# Fastkd2, FAST kinase domain-containing protein 2, mitochondrial, Mus musculus [Q922E6]

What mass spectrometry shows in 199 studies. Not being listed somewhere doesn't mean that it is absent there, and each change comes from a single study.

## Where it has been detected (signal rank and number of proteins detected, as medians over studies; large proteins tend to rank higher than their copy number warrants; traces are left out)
- MIN6 cells  #1000 of 8300 (1 study)
- hepatoma cells  #1700 of 8600 (1 study)
- Hepa 1-6 cells  #1500 of 6100 (2 studies, 1100 to 1900)
- kidney tubules  #1700 of 6100 (2 studies, 1600 to 1900)
- intestinal epithelial cells  #2100 of 7300 (1 study)
- colon epithelium (Mus musculus with Citrobacter rodentium)  #2000 of 6300 (1 study)
- Th17 cells  #1900 of 6000 (1 study)
- CGR8 cells  #2000 of 6000 (1 study)
- cardiomyocytes  #2000 of 5800 (2 studies, 1500 to 2600)
- ML-1 cells  #2500 of 7000 (1 study)
- hepatocytes  #2500 of 7100 (2 studies, 1800 to 3200)
- heart left ventricle  #2100 of 5100 (2 studies, 2000 to 2300)
- heart  #2200 of 4600 (14 studies, middle half 1900 to 2600)
- colon epithelial cells  #2700 of 6800 (3 studies, 1800 to 3000)
- dorsal root ganglion  #2900 of 7600 (2 studies, 2800 to 3000)
- LLC cells  #2500 of 5500 (1 study)
- quadriceps muscle  #2300 of 4700 (2 studies, 2000 to 2700)
- NSC-34 cells  #2800 of 6300 (1 study)
- BV-2 cells  #3000 of 7100 (2 studies, 2500 to 3400)
- diaphragm  #2800 of 6100 (1 study)
- left ventricle  #2500 of 4900 (4 studies, 2100 to 3000)
- KP-1 cells  #2200 of 3600 (1 study)
- gastruloids  #2600 of 5000 (1 study)
- NIH-3T3 cells  #3100 of 6800 (1 study)
- brown adipose tissue  #2800 of 5400 (4 studies, 2000 to 3200)
- MH22a cells  #3000 of 6300 (1 study)
- soleus muscle  #2700 of 4900 (4 studies, 2300 to 3300)
- right ventricle  #2700 of 4900 (3 studies, 2100 to 2900)
- N9 microglia  #3100 of 6300 (1 study)
- KPK cells  #2400 of 3700 (1 study)
- B16-F10 cells  #3400 of 7400 (1 study)
- Neuro-2a cells  #3400 of 7200 (2 studies, 2700 to 4100)
- posterior presomitic mesoderm  #3600 of 7800 (1 study)
- liver  #3200 of 6400 (24 studies, middle half 3000 to 4200)
- striatum  #3800 of 8800 (1 study)
- intestinal organoids  #3000 of 5300 (2 studies, 2700 to 3300)
- left atrium  #3000 of 5300 (2 studies, 2300 to 3700)
- small intestine  #3400 of 6900 (1 study)
- thalamus  #3900 of 8800 (1 study)
- CD4+ T cells  #3500 of 7100 (3 studies, 3500 to 4000)
- MEF cells  #3000 of 5100 (1 study)
- right atrium  #3200 of 5500 (2 studies, 2600 to 3800)
- kidney  #3500 of 6600 (11 studies, middle half 3000 to 4400)
- C2C12 cells  #3400 of 6100 (2 studies)
- Hoxb8 progenitor cells  #3000 of 4800 (1 study)
- hippocampus  #3600 of 6900 (4 studies, 2800 to 4300)
- B cells  #3700 of 7200 (2 studies, 2600 to 4800)
- embryonic stem cells  #3300 of 5500 (14 studies, middle half 2400 to 3400)
- skeletal muscle  #3500 of 6200 (2 studies, 2300 to 4600)
- activated B cells  #3900 of 7800 (2 studies, 3500 to 4300)
- lung adenocarcinoma cells  #3300 of 5500 (1 study)
- hematopoietic progenitor cells  #3600 of 6600 (1 study)
- lymph node T cells  #3700 of 7000 (1 study)
- jejunum  #3900 of 7600 (2 studies, 3800 to 4000)
- IMG microglial cells  #3900 of 7700 (2 studies, 3600 to 4200)
- MutuDC cells  #3600 of 6400 (1 study)
- immortalized macrophages  #3200 of 4900 (1 study)
- blood progenitor cells  #4100 of 8300 (1 study)
- embryo  #3500 of 5700 (1 study)
- activated CD4+ T cells  #3200 of 4800 (1 study)
- mIMCD3 cells  #3400 of 5400 (1 study)
- fibroblasts  #4100 of 7900 (1 study)
- activated splenocytes  #3300 of 5000 (1 study)
- RAW264.7 cells  #3400 of 4900 (1 study)
- pluripotent stem cells  #4100 of 7000 (1 study)
- Th2 cells  #4100 of 7200 (2 studies, 3500 to 4800)
- iKras PDAC cells  #3500 of 5100 (1 study)
- cortical neurons  #4600 of 8600 (1 study)
- immortalized bone marrow-derived macrophages  #3700 of 5700 (2 studies, 3300 to 4200)
- CD8+ T cells  #4200 of 6900 (6 studies, 3300 to 4700)
- LM3 cells  #3800 of 5800 (1 study)
- head  #3900 of 5800 (1 study)
- intestine  #4600 of 8000 (1 study)
- embryo head  #4400 of 7400 (1 study)
- Ba/F3 cells  #3900 of 5700 (1 study)
- adipose tissue  #4200 of 6500 (1 study)
- J774A.1 cells  #4000 of 5900 (1 study)
- cerebral cortex  #4400 of 7100 (4 studies, 3700 to 5300)
- mini-oocytes  #4100 of 6000 (1 study)
- distal colon  #4100 of 6000 (1 study)
- proximal colon  #4100 of 5900 (1 study)
- primary myoblasts  #4100 of 6000 (1 study)
- brain  #4700 of 7600 (5 studies, 4000 to 5400)
- podocytes  #4700 of 7400 (1 study)
- somites  #4800 of 7500 (1 study)
- colon  #5400 of 9400 (2 studies, 4900 to 5900)
- embryonic fibroblasts  #4600 of 6900 (3 studies, 4100 to 5400)
- round spermatids  #4700 of 7000 (1 study)
- spinal cord macrophages  #5100 of 8400 (1 study)
- primary neurons  #5400 of 9200 (1 study)
- bone marrow-derived macrophages  #5000 of 7800 (1 study)
- subcutaneous adipose tissue  #5300 of 8700 (1 study)
- microglia  #4900 of 7400 (1 study)
- spermatogonia  #4900 of 7300 (1 study)
- anterior presomitic mesoderm  #5000 of 7500 (1 study)
- glomeruli  #5700 of 9700 (1 study)
- visceral adipose tissue  #5500 of 8700 (1 study)
- hippocampal neurons  #5300 of 8000 (1 study)
- T cells  #5200 of 7400 (1 study)
- spleen  #5700 of 8600 (3 studies, 3500 to 6300)
- pancreatic islets  #5700 of 8500 (2 studies, 5500 to 5800)
- testis  #5700 of 8600 (3 studies, 4500 to 6200)
- lung  #6400 of 9700 (1 study)

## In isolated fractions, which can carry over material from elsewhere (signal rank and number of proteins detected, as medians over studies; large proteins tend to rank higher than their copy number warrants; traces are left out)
- heart, mitochondria  #550 of 3000 (1 study)
- brown adipose tissue, mitochondria  #1100 of 4300 (1 study)
- heart left ventricle, soluble fraction  #1400 of 5500 (1 study)
- hippocampus, synaptosomes  #1400 of 5000 (1 study)
- bone marrow, membranes  #2300 of 8500 (1 study)

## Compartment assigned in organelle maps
- mitochondrion  cortical neurons, primary neurons, liver, E14TG2a cells

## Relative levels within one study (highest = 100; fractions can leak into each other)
- BV-2 cells 100, cultured microglia 10, microglia 2
- kidney 100, liver 90, brain 53
- sciatic nerve 100, dorsal spinal cord 12, dorsal root ganglion 6
- fractions of 4T1 cells: motile vesicles 100, blebbisomes 61, 2800 g pellet 10, large extracellular vesicles 4, down to small extracellular vesicles 1

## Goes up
- primary B cells from mouse lymph nodes | activated vs naive | 1.7-fold (n=3)
- CD19+ B cells sorted from lymph nodes of adult C57BL/6 mice | LPS and IL-4 (24 h) vs naive | 1.8-fold (n=3)
- B cells purified from lymph nodes of adult C57BL/6 mice | anti-CD40 (40 h) vs naive | 2-fold (n=3)
- B cells purified from lymph nodes of adult C57BL/6 mice | anti-CD40 + IL-4 (40 h) vs naive | 2.9-fold (n=3)
- B cells purified from lymph nodes of adult C57BL/6 mice | anti-IgM (40 h) vs naive | 3.2-fold (n=3)
- B cells purified from lymph nodes of adult C57BL/6 mice | anti-IgM + anti-CD40 (40 h) vs naive | 3.7-fold (n=3); this study has 2 more such comparisons
- biceps femoris muscle of young mice | voluntary wheel running vs sedentary, female mice at ZT4 | 1.6-fold (n=3)
- FACS-sorted blood progenitor cells from mice | GATA-2 -77 enhancer mutant vs wild type | 1.5-fold (n=3)
- primary CD4+ T cells from mice transduced with an empty vector | CD3/CD28 activation for 48 h vs non-stimulated, empty vector | 1.7-fold (n=4)
- CD8+ T cells from wild-type mice | CD3/CD28 stimulation for 48 h vs not stimulated, Foxk1 knockout | 2.1-fold (n=4)
- in vitro activated cytotoxic T lymphocytes from mouse, maintained in IL-2 | cycloheximide vs none, during 4.5 h anti-CD3 restimulation, Usp30 knockout | 2.2-fold (n=4)
- mouse embryonic fibroblasts and early iPSC colonies during reprogramming with Yamanaka factors | CYLD-deficient vs wild-type, day 4 of reprogramming | 1.7-fold (n=3)
- gastrocnemius muscle of adult male mice | COX10 knockout vs wild type | 2.3-fold (n=3)
- liver of C57BL/6J mice | 4 weeks vs 1 week of age | 1.6-fold (n=10)
- liver of mice | liver-specific Lonp1 knockout vs wild type | 1.6-fold (n=3)
- allograft tumors of mouse melanoma cells grown in C57BL/6 mice | Ndufs4 knockout vs non-targeting control | 1.3-fold (n=4)
- pancreatic islets of female mice | beta-cell Vps41 knockout vs floxed control | 4.3-fold (n=3)
- sorted male germ cells from mouse testis | zygotene vs leptotene spermatocytes | 2.3-fold (n=3)
- subcutaneous white adipose tissue of male C57BL/6J mice | cold (5 °C) vs thermoneutral (30 °C), 3 weeks | 2.9-fold (n=5)

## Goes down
- EpCAM+ colonic epithelial cells sorted from distal colon of C57BL/6 mice | C. rodentium-attached vs non-attached cells, wild-type infection at 6 dpi | 1.4-fold (n=3)
- in vitro activated cytotoxic T lymphocytes from mouse, maintained in IL-2 | Usp30 knockout vs wild type, both restimulated with anti-CD3 for 4.5 h | 1.9-fold (n=4)
- heart tissue of mice | heterozygous Chchd10 mutant knock-in vs wild type | 1.4-fold (n=4)
- hearts of mice | AAV wild-type Rbm20 vs PBS, in wild-type mice | 1.5-fold (n=4)
- hearts of mice | Rbm20-R636Q homozygous (DCM) vs wild type, both given PBS | 1.3-fold (n=4)
- mouse macrophages in culture | Neisseria OMVs (50 µg/mL, 24 h) vs PBS | 1.9-fold (n=3)
- Meis1/Hoxa9-transformed mouse leukemic cells | TUT4/7 inhibitor 2266 vs DMSO vehicle | 1.5-fold (n=4)
- oocytes isolated from mouse ovaries | postnatal day 5 vs day 2 | 2-fold (n=6)
- right ventricle of mice | Pkp2 conditional knockout vs control | 1.5-fold (n=5)

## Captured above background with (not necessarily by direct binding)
- EU-RNA click-chemistry pull-downs from mouse embryonic stem cells | EU-labelled vs no-EU control, 0 h of NANOG degradation | quantified only in EU 0 h (n=3)
- EU-RNA click-chemistry pull-downs from mouse embryonic stem cells | EU-labelled vs no-EU control, 6 h of NANOG degradation | quantified only in EU 6 h (n=3)
- nucleic acid affinity pull-downs from lysates of mouse RAW 264.7 macrophages | poly(A:U) vs poly(U) | 11-fold (n=4)

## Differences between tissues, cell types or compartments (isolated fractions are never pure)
- extracellular vesicles from mouse 4T1 breast cancer cells | MoVes vs small EVs | 240-fold higher (n=3)
- extracellular vesicles from mouse 4T1 breast cancer cells | MoVes vs large EVs | 19-fold higher (n=3)
- Mus musculus | kidney vs brain | 1.8-fold higher (n=2)
- Mus musculus | liver vs brain | 1.7-fold higher (n=2)
- heart tissue of mice | right atrium vs right ventricle | 1.9-fold lower (n=3)